# Usp10 (Ubiquitin carboxyl-terminal hydrolase 10), Mus musculus [P52479] (entries 1 to 179 of 359)

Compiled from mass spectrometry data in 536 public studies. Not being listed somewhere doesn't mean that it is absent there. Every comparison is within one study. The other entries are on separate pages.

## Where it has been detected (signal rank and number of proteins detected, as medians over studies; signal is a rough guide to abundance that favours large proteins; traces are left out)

E0771 cells: rank 480 of 6000 (1 study)
hepatoma cells: rank 680 of 8600 (1 study)
pluripotent stem cells: rank 640 of 7000 (1 study)
retinal progenitor cells: rank 560 of 4700 (1 study)
MIN6 cells: rank 850 of 8300 (1 study)
cecal submucosal edema: rank 450 of 2100 (1 study)
lens: rank 600 of 3100 (2 studies, 530 to 680)
somites: rank 1000 of 7500 (1 study)
embryonic stem cells: rank 840 of 4900 (26 studies, middle half 720 to 1100)
B16-F10 cells: rank 1000 of 7400 (1 study)
MH22a cells: rank 960 of 6300 (1 study)
ML-1 cells: rank 1000 of 7000 (1 study)
anterior presomitic mesoderm: rank 1100 of 7500 (1 study)
lung adenocarcinoma cells: rank 960 of 5500 (1 study)
head: rank 990 of 5800 (1 study)
posterior presomitic mesoderm: rank 1100 of 7400 (1 study)
blood progenitor cells: rank 1200 of 8300 (1 study)
embryonic cerebral cortex: rank 1100 of 6200 (2 studies, 840 to 1300)
forebrain excitatory neurons: rank 970 of 4700 (1 study)
MutuDC cells: rank 1200 of 6400 (1 study)
CGR8 cells: rank 1200 of 6000 (1 study)
neocortex: rank 1100 of 5100 (1 study)
KPK cells: rank 950 of 3700 (1 study)
neural progenitor cells: rank 1100 of 4600 (2 studies, 820 to 1300)
embryo head: rank 1400 of 7400 (1 study)
LM3 cells: rank 1200 of 5800 (1 study)
gastruloids: rank 1200 of 5000 (1 study)
cortical neurons (Mus musculus with West Nile virus): rank 1200 of 4800 (1 study)
KP-1 cells: rank 1100 of 3600 (1 study)
NSC-34 cells: rank 1400 of 6300 (1 study)
reticulocytes: rank 800 of 2000 (1 study)
inhibitory forebrain neurons: rank 1100 of 3800 (1 study)
spinal cord neural stem cells: rank 1300 of 5400 (1 study)
Ba/F3 cells: rank 1300 of 4900 (3 studies, 1200 to 1400)
pancreatic epithelial cells: rank 1400 of 5400 (1 study)
neural stem cells: rank 1200 of 4000 (3 studies, 720 to 2000)
preCFU-E bone marrow progenitors: rank 1300 of 4400 (1 study)
B16 cells: rank 1400 of 5600 (1 study)
morula: rank 1100 of 3300 (3 studies, 910 to 1800)
Neuro-2a cells: rank 1600 of 6900 (3 studies, 870 to 2600)
kidney medullary cells: rank 1300 of 4200 (1 study)
podocytes: rank 1700 of 7400 (1 study)
cortical neurons: rank 1500 of 5800 (6 studies, 1200 to 2200)
induced regulatory T cells: rank 1300 of 3800 (1 study)
blastocyst: rank 1300 of 4300 (4 studies, 1100 to 2400)
neuroblastoma tumor: rank 1900 of 8200 (2 studies, 1700 to 2000)
cancer-associated fibroblasts: rank 1500 of 5500 (1 study)
pancreas: rank 1800 of 7400 (2 studies, 1300 to 2300)
mIMCD-3 cells: rank 1500 of 5100 (2 studies, 1300 to 1700)
LLC cells: rank 1600 of 5500 (1 study)
small intestine: rank 1700 of 6000 (2 studies, 1500 to 1800)
colon epithelium (Mus musculus with Citrobacter rodentium): rank 1800 of 6300 (1 study)
pre-B cells: rank 1200 of 3100 (1 study)
cytotoxic T cells: rank 1800 of 6600 (5 studies, 1500 to 2300)
activated B cells: rank 2000 of 7800 (2 studies, 1800 to 2200)
jejunum: rank 1900 of 6700 (2 studies, 1800 to 2000)
8-cell embryo: rank 1400 of 3900 (2 studies, 1300 to 1600)
neural retina: rank 1800 of 6200 (2 studies, 1800 to 1900)
liver: rank 1700 of 5100 (78 studies, middle half 1400 to 1900)
ileum: rank 1900 of 6100 (1 study)
embryonic fibroblasts: rank 1900 of 5900 (22 studies, middle half 1600 to 2500)
Pfa1 cells: rank 1500 of 4100 (1 study)
thymus: rank 2200 of 7800 (3 studies, 2100 to 2400)
cardiomyocytes: rank 1900 of 5800 (2 studies, 1700 to 2000)
gastric epithelial cells: rank 1600 of 4400 (1 study)
Hepa 1-6 cells: rank 1900 of 6100 (2 studies, 1600 to 2200)
BV-2 cells: rank 2000 of 6200 (3 studies, 1200 to 3200)
small intestine epithelium: rank 1600 of 4200 (2 studies, 1400 to 1900)
activated splenocytes: rank 1800 of 5000 (1 study)
colon epithelial cells: rank 1900 of 5800 (4 studies, 750 to 2500)
retina: rank 1700 of 4500 (9 studies, middle half 1300 to 2000)
immortalized macrophages: rank 1800 of 4900 (1 study)
lymph node T cells: rank 2200 of 7000 (1 study)
hepatocytes: rank 1900 of 5300 (4 studies, 1200 to 2900)
fibroblasts: rank 2100 of 6400 (2 studies, 1500 to 2600)
kidney: rank 2000 of 5800 (18 studies, middle half 1800 to 2500)
small cell lung cancer cells: rank 2000 of 5700 (1 study)
midbrain: rank 1900 of 5100 (1 study)
intestinal organoids: rank 1800 of 4600 (3 studies, 1600 to 1900)
lens fiber cells: rank 1300 of 2400 (1 study)
mini-oocytes: rank 2100 of 6000 (1 study)
intestinal epithelial cells: rank 2300 of 7300 (1 study)
paw skin: rank 2200 of 6900 (2 studies, 2100 to 2400)
hippocampal neurons: rank 2300 of 7300 (2 studies)
bone marrow: rank 2400 of 7600 (2 studies, 1700 to 3000)
CD8+ T cells: rank 2200 of 6500 (14 studies, middle half 1800 to 2800)
muscle stem cells: rank 2100 of 5900 (2 studies, 1200 to 2900)
adipose tissue: rank 2200 of 6500 (1 study)
preMegE bone marrow progenitors: rank 1800 of 4200 (1 study)
N9 microglia: rank 2200 of 6300 (1 study)
mammary tumor cells: rank 1500 of 2800 (2 studies, 1100 to 1800)
primary hepatocytes: rank 2000 of 4900 (2 studies, 1400 to 2500)
lineage-negative bone marrow cells: rank 1800 of 4000 (1 study)
colon: rank 2400 of 7500 (5 studies, 2200 to 4000)
spinal cord stem cell cultures: rank 2000 of 4900 (1 study)
IMG microglial cells: rank 2500 of 7700 (2 studies, 2300 to 2700)
tenocytes: rank 2200 of 6200 (1 study)
distal colon: rank 2200 of 6000 (1 study)
stomach: rank 2500 of 7700 (3 studies, 1700 to 2500)
MEF cells: rank 2000 of 5100 (1 study)
tail tendon: rank 1400 of 2300 (1 study)
T cells: rank 2400 of 6800 (2 studies, 2200 to 2600)
immortalized bone marrow-derived macrophages: rank 1900 of 4400 (5 studies, 1400 to 2700)
Y1 cells: rank 1700 of 3400 (1 study)
bone marrow pro/pre-B cells: rank 1900 of 4200 (1 study)
primary neurons: rank 2800 of 9200 (1 study)
lung tumor-derived cells: rank 1300 of 2000 (1 study)
embryo: rank 2200 of 5400 (2 studies, 970 to 3400)
kidney tubules: rank 2300 of 6100 (2 studies, 1900 to 2700)
NCU10K cells: rank 1800 of 3600 (1 study)
quadriceps muscle: rank 1900 of 4200 (2 studies, 1800 to 2100)
B cells: rank 2400 of 6800 (2 studies, 2000 to 2900)
Th2 cells: rank 2500 of 7200 (2 studies, 1700 to 3300)
Pfa1 embryonic fibroblasts: rank 1600 of 2800 (1 study)
large intestine: rank 2600 of 7300 (1 study)
heart left ventricle: rank 2000 of 4600 (4 studies, 1900 to 2400)
iKras PDAC cells: rank 2100 of 5100 (1 study)
cardiac outflow tract: rank 2400 of 6200 (1 study)
J774A.1 cells: rank 2300 of 5900 (1 study)
CLU177 cells: rank 1900 of 4100 (1 study)
proximal colon: rank 2300 of 5900 (1 study)
primary myoblasts: rank 2200 of 5000 (2 studies)
glomeruli: rank 3000 of 9700 (1 study)
ovary: rank 2600 of 6900 (2 studies, 2500 to 2600)
dorsal root ganglion: rank 2700 of 7900 (3 studies, 2500 to 3500)
lung tumor: rank 2200 of 5000 (2 studies, 1400 to 2900)
alveolar type 2 cells: rank 1900 of 3700 (1 study)
skin fibroblasts: rank 2300 of 5400 (1 study)
spleen: rank 2700 of 7800 (8 studies, middle half 2200 to 3300)
intestine: rank 2800 of 7600 (3 studies, 1100 to 2900)
back skin: rank 1900 of 3600 (1 study)
thalamus: rank 3000 of 8800 (1 study)
bEnd.3 cells: rank 2300 of 5300 (2 studies, 2300 to 2400)
nucleus accumbens: rank 2400 of 5400 (1 study)
hypothalamus: rank 2600 of 6300 (5 studies, 2200 to 3100)
gonadal adipose tissue: rank 2600 of 6400 (1 study)
brown adipose tissue: rank 2400 of 5300 (6 studies, 1500 to 3100)
activated CD4+ T cells: rank 2200 of 4600 (2 studies, 1700 to 2800)
dentate gyrus: rank 2300 of 4700 (1 study)
left ventricle: rank 2300 of 4900 (3 studies, 2200 to 2600)
testis: rank 3000 of 7800 (4 studies, 2100 to 4000)
T-cell blasts: rank 2200 of 4100 (1 study)
BMA3.1A7 cells: rank 2500 of 5500 (1 study)
cortico-hippocampal neurons: rank 2100 of 4000 (1 study)
pancreatic islets: rank 2900 of 7200 (4 studies, 2300 to 3000)
NIH-3T3 cells: rank 2500 of 5300 (6 studies, 2200 to 2600)
AML12 cells: rank 2200 of 4100 (3 studies, 1700 to 2400)
cerebral cortex: rank 2800 of 6700 (8 studies, middle half 2700 to 3000)
MPC3 cells: rank 1700 of 2500 (1 study)
skeletal muscle: rank 2200 of 4200 (6 studies, 1100 to 3400)
Th17 cells: rank 2300 of 4600 (2 studies, 1800 to 2800)
C2C12 cells: rank 2700 of 6100 (2 studies, 2600 to 2800)
spinal cord macrophages: rank 3100 of 8400 (1 study)
muscle satellite cells: rank 1800 of 2700 (1 study)
soleus muscle: rank 2500 of 4900 (4 studies, 2400 to 2800)
pancreatic cancer cells: rank 3000 of 7100 (1 study)
right ventricle: rank 2500 of 4900 (3 studies, 2400 to 3200)
spleen T cells: rank 2000 of 3300 (1 study)
RAW264.7 cells: rank 2600 of 5300 (3 studies, 1800 to 2800)
bone marrow-derived macrophages: rank 2900 of 6300 (5 studies, 2500 to 4200)
hippocampal CA pyramidal cell layer: rank 2200 of 3800 (1 study)
gastrocnemius muscle: rank 2500 of 4700 (2 studies, 2400 to 2600)
heart: rank 2500 of 4800 (15 studies, middle half 2200 to 2900)
Hoxb8 progenitor cells: rank 2500 of 4800 (1 study)
cortical astrocytes: rank 2900 of 6500 (1 study)
brain: rank 2800 of 6000 (29 studies, middle half 2400 to 3300)
naive CD4+ T cells: rank 2500 of 4500 (1 study)
CD4+ T cells: rank 3100 of 7100 (7 studies, 2900 to 5100)
diaphragm: rank 2900 of 6100 (1 study)
pancreatic cancer organoids: rank 2600 of 5100 (1 study)
Paneth cells: rank 2500 of 4600 (1 study)
fetal liver HSPCs: rank 2300 of 3800 (1 study)
reprogrammed hepatocytes: rank 2300 of 3800 (1 study)
hematopoietic progenitor cells: rank 3000 of 6600 (1 study)
granulosa cells: rank 2100 of 3200 (1 study)
cultured hippocampal neurons: rank 2500 of 4400 (1 study)
muscle: rank 2200 of 3500 (1 study)
tibialis anterior muscle: rank 2000 of 3000 (1 study)
glomerulus: rank 2700 of 5100 (4 studies, 2500 to 2900)